Rhizobium favelukesii ropA1 Porin

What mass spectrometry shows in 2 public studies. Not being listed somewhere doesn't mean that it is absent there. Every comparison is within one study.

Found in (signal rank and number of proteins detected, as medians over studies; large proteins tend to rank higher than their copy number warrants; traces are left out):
cultured cells — no. 450 of 3300 (1 study)

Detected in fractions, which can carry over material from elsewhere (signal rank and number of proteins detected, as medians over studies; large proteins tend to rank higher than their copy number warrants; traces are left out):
cultured cells, membranes — no. 13 of 2800 (1 study)
cultured cells, culture medium — no. 49 of 1000 (1 study)